Title: Extracellular vesicles from human brain microvascular endothelial cells: 50 µM morphine versus untreated

Primary human brain microvascular endothelial cells were treated with 50 µM morphine for 24 h or left untreated. Vesicles in the medium were captured with lipid-binding magnetic beads and compared by label-free mass spectrometry. Morphine acts on opioid receptors and has been associated with redox imbalance in the brain.

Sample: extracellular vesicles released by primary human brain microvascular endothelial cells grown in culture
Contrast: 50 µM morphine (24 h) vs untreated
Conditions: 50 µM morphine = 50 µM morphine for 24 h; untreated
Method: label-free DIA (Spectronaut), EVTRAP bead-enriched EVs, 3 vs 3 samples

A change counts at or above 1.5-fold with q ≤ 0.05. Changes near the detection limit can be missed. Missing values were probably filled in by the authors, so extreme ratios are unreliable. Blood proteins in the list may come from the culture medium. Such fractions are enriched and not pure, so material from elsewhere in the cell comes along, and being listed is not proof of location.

Of 1508 proteins tested, 84 were higher and 51 lower in “50 µM morphine” than in “untreated”.

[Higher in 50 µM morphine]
FTH1 (Ferritin heavy chain) [P02794]: 6-fold, 3/3 agree, q=0.02
SERPINE2 (Glia-derived nexin) [P07093]: 3.7-fold, 3/3 agree, q=0.003
SELENOF (Selenoprotein F) [O60613]: 3.2-fold, 3/3 agree, q=0.01
DDX21 (Nucleolar RNA helicase 2) [Q9NR30]: 3-fold, 3/3 agree, q=0.003
ATP5MG (ATP synthase F(0) complex subunit g, mitochondrial) [O75964]: 3-fold, 3/3 agree, q=0.01
AHNAK2 (Protein AHNAK2) [Q8IVF2]: 2.8-fold, 3/3 agree, q=0.03
UBQLN2 (Ubiquilin-2) [Q9UHD9]: 2.7-fold, 3/3 agree, q=0.02
RUVBL2 (RuvB-like 2) [Q9Y230]: 2.7-fold, 3/3 agree, q=0.03
NOMO1 (BOS complex subunit NOMO1) [Q15155]: 2.7-fold, 3/3 agree, q=0.02
PLOD2 (Procollagen-lysine,2-oxoglutarate 5-dioxygenase 2) [O00469]: 2.6-fold, 3/3 agree, q=0.003
ZNF185 (Zinc finger protein 185) [O15231]: 2.6-fold, 3/3 agree, q=0.02
TAF15 (TATA-binding protein-associated factor 2N) [Q92804]: 2.6-fold, 3/3 agree, q=0.01
HNRNPA0 (Heterogeneous nuclear ribonucleoprotein A0) [Q13151]: 2.5-fold, 3/3 agree, q=0.01
BYSL (Bystin) [Q13895]: 2.5-fold, 3/3 agree, q=0.02
DAD1 (Dolichyl-diphosphooligosaccharide--protein glycosyltransferase subunit DAD1) [P61803]: 2.4-fold, 3/3 agree, q=0.01
ECE1 (Endothelin-converting enzyme 1) [P42892]: 2.4-fold, 3/3 agree, q=0.02
SNRPF (Small nuclear ribonucleoprotein F) [P62306]: 2.4-fold, 3/3 agree, q=0.04
AKAP12 (A-kinase anchor protein 12) [Q02952]: 2.3-fold, 3/3 agree, q=0.01
UQCRC2 (Cytochrome b-c1 complex subunit 2, mitochondrial) [P22695]: 2.3-fold, 3/3 agree, q=0.02
NDUFS6 (NADH dehydrogenase [ubiquinone] iron-sulfur protein 6, mitochondrial) [O75380]: 2.3-fold, 3/3 agree, q=0.03
RTN4 (Reticulon-4) [Q9NQC3]: 2.3-fold, 3/3 agree, q=0.01
UQCRC1 (Cytochrome b-c1 complex subunit 1, mitochondrial) [P31930]: 2.2-fold, 3/3 agree, q=0.01
MCM4 (DNA replication licensing factor MCM4) [P33991]: 2.2-fold, 3/3 agree, q=0.05
DBN1 (Drebrin) [Q16643]: 2.2-fold, 3/3 agree, q=0.003
HSP90B1 (Endoplasmin) [P14625]: 2.2-fold, 3/3 agree, q=0.003
IGF2BP2 (Insulin-like growth factor 2 mRNA-binding protein 2) [Q9Y6M1]: 2.2-fold, 3/3 agree, q=0.04
HYOU1 (Hypoxia up-regulated protein 1) [Q9Y4L1]: 2.1-fold, 3/3 agree, q=0.01
PDIA4 (Protein disulfide-isomerase A4) [P13667]: 2.1-fold, 3/3 agree, q=0.02
RPN2 (Dolichyl-diphosphooligosaccharide--protein glycosyltransferase subunit 2) [P04844]: 2.1-fold, 3/3 agree, q=0.01
FBL (rRNA 2'-O-methyltransferase fibrillarin) [P22087]: 2.1-fold, 3/3 agree, q=0.02
IGF2BP1 (Insulin-like growth factor 2 mRNA-binding protein 1) [Q9NZI8]: 2.1-fold, 3/3 agree, q=0.02
ACIN1 (Apoptotic chromatin condensation inducer in the nucleus) [Q9UKV3]: 2.1-fold, 3/3 agree, q=0.03
EMG1 (Ribosomal RNA small subunit methyltransferase NEP1) [Q92979]: 2.1-fold, 3/3 agree, q=0.01
PRKDC (DNA-dependent protein kinase catalytic subunit) [P78527]: 2.1-fold, 3/3 agree, q=0.04
RRAS (Ras-related protein R-Ras) [P10301]: 2.1-fold, 3/3 agree, q=0.01
MCM2 (DNA replication licensing factor MCM2) [P49736]: 2-fold, 3/3 agree, q=0.02
MCM6 (DNA replication licensing factor MCM6) [Q14566]: 2-fold, 3/3 agree, q=0.007
HNRNPH1 (Heterogeneous nuclear ribonucleoprotein H) [P31943]: 2-fold, 3/3 agree, q=0.01
DDX39A (ATP-dependent RNA helicase DDX39A) [O00148]: 2-fold, 3/3 agree, q=0.02
UGGT1 (UDP-glucose:glycoprotein glucosyltransferase 1) [Q9NYU2]: 2-fold, 3/3 agree, q=0.03
ENG (Endoglin) [P17813]: 1.9-fold, 3/3 agree, q=0.02
JPT1 (Jupiter microtubule associated homolog 1) [Q9UK76]: 1.9-fold, 3/3 agree, q=0.01
HSPA5 (Endoplasmic reticulum chaperone BiP) [P11021]: 1.9-fold, 3/3 agree, q=0.01
TRIM28 (Transcription intermediary factor 1-beta) [Q13263]: 1.9-fold, 3/3 agree, q=0.02
G3BP2 (Ras GTPase-activating protein-binding protein 2) [Q9UN86]: 1.9-fold, 3/3 agree, q=0.04
BASP1 (Brain acid soluble protein 1) [P80723]: 1.9-fold, 3/3 agree, q=0.01
BCCIP (BRCA2 and CDKN1A-interacting protein) [Q9P287]: 1.9-fold, 3/3 agree, q=0.01
IGF2BP3 (Insulin-like growth factor 2 mRNA-binding protein 3) [O00425]: 1.9-fold, 3/3 agree, q=0.02
BSG (Basigin) [P35613]: 1.9-fold, 3/3 agree, q=0.02
DDOST (Dolichyl-diphosphooligosaccharide--protein glycosyltransferase 48 kDa subunit) [P39656]: 1.9-fold, 3/3 agree, q=0.01
HNRNPU (Heterogeneous nuclear ribonucleoprotein U) [Q00839]: 1.8-fold, 3/3 agree, q=0.01
SRRM2 (Serine/arginine repetitive matrix protein 2) [Q9UQ35]: 1.8-fold, 3/3 agree, q=0.04
HNRNPC (Heterogeneous nuclear ribonucleoproteins C1/C2) [P07910]: 1.8-fold, 3/3 agree, q=0.01
SNRNP40 (U5 small nuclear ribonucleoprotein 40 kDa protein) [Q96DI7]: 1.8-fold, 3/3 agree, q=0.04
MATR3 (Matrin-3) [P43243]: 1.8-fold, 3/3 agree, q=0.04
PRDX4 (Peroxiredoxin-4) [Q13162]: 1.7-fold, 3/3 agree, q=0.01
PHB2 (Prohibitin-2) [Q99623]: 1.7-fold, 3/3 agree, q=0.02
RALY (RNA-binding protein Raly) [Q9UKM9]: 1.7-fold, 3/3 agree, q=0.03
RBM3 (RNA-binding protein 3) [P98179]: 1.7-fold, 3/3 agree, q=0.01
CKAP4 (Cytoskeleton-associated protein 4) [Q07065]: 1.7-fold, 3/3 agree, q=0.03
CANX (Calnexin) [P27824]: 1.7-fold, 3/3 agree, q=0.03
SF3B1 (Splicing factor 3B subunit 1) [O75533]: 1.7-fold, 3/3 agree, q=0.01
TPD52L2 (Tumor protein D54) [O43399]: 1.7-fold, 3/3 agree, q=0.02
PHB [_VLPSITTEILK_.2]: 1.7-fold, 3/3 agree, q=0.03
MAP1LC3B2/MAP1LC3B (Microtubule-associated protein 1 light chain 3 beta 2) [A6NCE7]: 1.7-fold, 3/3 agree, q=0.01
HSD17B4 (Peroxisomal multifunctional enzyme type 2) [P51659]: 1.7-fold, 3/3 agree, q=0.03
P4HB (Protein disulfide-isomerase) [P07237]: 1.7-fold, 3/3 agree, q=0.01
DUT (Deoxyuridine 5'-triphosphate nucleotidohydrolase, mitochondrial) [P33316]: 1.6-fold, 3/3 agree, q=0.01
TMED9 (Transmembrane emp24 domain-containing protein 9) [Q9BVK6]: 1.6-fold, 3/3 agree, q=0.04
HNRNPA2B1 (Heterogeneous nuclear ribonucleoproteins A2/B1) [P22626]: 1.6-fold, 3/3 agree, q=0.01
SERPINH1 (Serpin H1) [P50454]: 1.6-fold, 3/3 agree, q=0.01
P3H1 (Prolyl 3-hydroxylase 1) [Q32P28]: 1.6-fold, 3/3 agree, q=0.04
DAB2 (Disabled homolog 2) [P98082]: 1.6-fold, 3/3 agree, q=0.03
ANGPT2 (Angiopoietin-2) [O15123]: 1.6-fold, 3/3 agree, q=0.02
MYOF (Myoferlin) [Q9NZM1]: 1.6-fold, 3/3 agree, q=0.03
TXNDC5 (Thioredoxin domain-containing protein 5) [Q8NBS9]: 1.6-fold, 3/3 agree, q=0.02
PPIB (Peptidyl-prolyl cis-trans isomerase B) [P23284]: 1.6-fold, 3/3 agree, q=0.02
PABPC4 (Polyadenylate-binding protein 4) [Q13310]: 1.6-fold, 3/3 agree, q=0.03
STC2 (Stanniocalcin-2) [O76061]: 1.6-fold, 3/3 agree, q=0.02
COLGALT1 (Procollagen galactosyltransferase 1) [Q8NBJ5]: 1.6-fold, 3/3 agree, q=0.02
GANAB (Neutral alpha-glucosidase AB) [Q14697]: 1.6-fold, 3/3 agree, q=0.01
PLOD3 (Multifunctional procollagen lysine hydroxylase and glycosyltransferase LH3) [O60568]: 1.5-fold, 3/3 agree, q=0.02
RAB2A (Ras-related protein Rab-2A) [P61019]: 1.5-fold, 3/3 agree, q=0.02
HNRNPA1 (Heterogeneous nuclear ribonucleoprotein A1) [P09651]: 1.5-fold, 3/3 agree, q=0.04

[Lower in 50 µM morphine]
GAS6 (Growth arrest-specific protein 6) [Q14393]: 6-fold, 3/3 agree, q=0.003
RNASE1 (Ribonuclease pancreatic) [P07998]: 4.8-fold, 3/3 agree, q=0.04
SSBP1 (Single-stranded DNA-binding protein, mitochondrial) [Q04837]: 3.3-fold, 3/3 agree, q=0.03
CLU (Clusterin) [P10909]: 2.9-fold, 3/3 agree, q=0.01
ADAMTS7 (A disintegrin and metalloproteinase with thrombospondin motifs 7) [Q9UKP4]: 2.6-fold, 3/3 agree, q=0.04
ARHGEF7 (Rho guanine nucleotide exchange factor 7) [Q14155]: 2.5-fold, 3/3 agree, q=0.02
H2AC11/H2AC7/H2AC20/… (Histone H2A type 1) [P0C0S8]: 2.4-fold, 3/3 agree, q=0.01
ACO2 (Aconitate hydratase, mitochondrial) [Q99798]: 2.3-fold, 3/3 agree, q=0.02
TFPI (Tissue factor pathway inhibitor) [P10646]: 2.3-fold, 3/3 agree, q=0.02
TUFM (Elongation factor Tu, mitochondrial) [P49411]: 2.2-fold, 3/3 agree, q=0.01
GASK1B (Golgi-associated kinase 1B) [Q6UWH4]: 2.2-fold, 3/3 agree, q=0.003
LTBP2 (Latent-transforming growth factor beta-binding protein 2) [Q14767]: 2.1-fold, 3/3 agree, q=0.01
ST6GAL1 (Beta-galactoside alpha-2,6-sialyltransferase 1) [P15907]: 2.1-fold, 3/3 agree, q=0.05
HSPG2 (Basement membrane-specific heparan sulfate proteoglycan core protein) [P98160]: 2.1-fold, 3/3 agree, q=0.006
RPS7 (Small ribosomal subunit protein eS7) [P62081]: 2-fold, 3/3 agree, q=0.05
ALDH16A1 (Aldehyde dehydrogenase family 16 member A1) [Q8IZ83]: 2-fold, 3/3 agree, q=0.04
CLSTN3 (Calsyntenin-3) [Q9BQT9]: 2-fold, 3/3 agree, q=0.01
H2BC11/H2BC17/H2BC3/… (Histone H2B type 1-J) [P06899]: 1.9-fold, 3/3 agree, q=0.02
RPS19 (Small ribosomal subunit protein eS19) [P39019]: 1.9-fold, 3/3 agree, q=0.01
ACAT1 (Acetyl-CoA acetyltransferase, mitochondrial) [P24752]: 1.8-fold, 3/3 agree, q=0.02
MGP (Matrix Gla protein) [P08493]: 1.8-fold, 3/3 agree, q=0.04
CHST14 (Carbohydrate sulfotransferase 14) [Q8NCH0]: 1.8-fold, 3/3 agree, q=0.04
ETFB (Electron transfer flavoprotein subunit beta) [P38117]: 1.8-fold, 3/3 agree, q=0.02
DECR1 (2,4-dienoyl-CoA reductase [(3E)-enoyl-CoA-producing], mitochondrial) [Q16698]: 1.8-fold, 3/3 agree, q=0.05
H1-4 (Histone H1.4) [P10412]: 1.8-fold, 3/3 agree, q=0.02
CPOX (Oxygen-dependent coproporphyrinogen-III oxidase, mitochondrial) [P36551]: 1.8-fold, 3/3 agree, q=0.03
COL11A2 (Collagen alpha-2(XI) chain) [P13942]: 1.8-fold, 3/3 agree, q=0.03
TCN2 (Transcobalamin-2) [P20062]: 1.7-fold, 3/3 agree, q=0.01
DCHS1 (Protocadherin-16) [Q96JQ0]: 1.7-fold, 3/3 agree, q=0.02
GRN (Progranulin) [P28799]: 1.7-fold, 3/3 agree, q=0.02
ACADVL (Very long-chain specific acyl-CoA dehydrogenase, mitochondrial) [P49748]: 1.7-fold, 3/3 agree, q=0.02
DIPK2B (Divergent protein kinase domain 2B) [Q9H7Y0]: 1.7-fold, 3/3 agree, q=0.01
COL4A1 (Collagen alpha-1(IV) chain) [P02462]: 1.7-fold, 3/3 agree, q=0.03
MMP2 (72 kDa type IV collagenase) [P08253]: 1.7-fold, 3/3 agree, q=0.02
COL18A1 (Collagen alpha-1(XVIII) chain) [P39060]: 1.6-fold, 3/3 agree, q=0.02
MPST (3-mercaptopyruvate sulfurtransferase) [P25325]: 1.6-fold, 3/3 agree, q=0.02
SUB1 (Activated RNA polymerase II transcriptional coactivator p15) [P53999]: 1.6-fold, 3/3 agree, q=0.04
ETFA (Electron transfer flavoprotein subunit alpha, mitochondrial) [P13804]: 1.6-fold, 3/3 agree, q=0.03
CAPN2 (Calpain-2 catalytic subunit) [P17655]: 1.6-fold, 3/3 agree, q=0.03
BGN (Biglycan) [P21810]: 1.6-fold, 3/3 agree, q=0.01
TPP1 (Tripeptidyl-peptidase 1) [O14773]: 1.6-fold, 3/3 agree, q=0.04
FBN1 (Fibrillin-1) [P35555]: 1.6-fold, 3/3 agree, q=0.02
IDH2 (Isocitrate dehydrogenase [NADP], mitochondrial) [P48735]: 1.6-fold, 3/3 agree, q=0.03
GIMAP4 (GTPase IMAP family member 4) [Q9NUV9]: 1.6-fold, 3/3 agree, q=0.01
PXDN (Peroxidasin homolog) [Q92626]: 1.5-fold, 3/3 agree, q=0.02
VWF (von Willebrand factor) [P04275]: 1.5-fold, 3/3 agree, q=0.04
DPYSL2 (Dihydropyrimidinase-related protein 2) [Q16555]: 1.5-fold, 3/3 agree, q=0.01
COL4A2 (Collagen alpha-2(IV) chain) [P08572]: 1.5-fold, 3/3 agree, q=0.02
AGRN (Agrin) [O00468]: 1.5-fold, 3/3 agree, q=0.01
THBS1 (Thrombospondin-1) [P07996]: 1.5-fold, 3/3 agree, q=0.02
UAP1L1 (UDP-N-acetylhexosamine pyrophosphorylase-like protein 1) [Q3KQV9]: 1.5-fold, 3/3 agree, q=0.05

Ferritin heavy chain, which rises in cells under oxidative stress, shows the largest increase, and ER chaperones and glycosylation enzymes (endoplasmin, HYOU1, PDIA4, DAD1, RPN2) also rise. GAS6, pancreatic-type ribonuclease, clusterin and perlecan fall. Because bead capture from medium also collects secreted and matrix proteins, some changes may reflect altered secretion rather than vesicle cargo alone.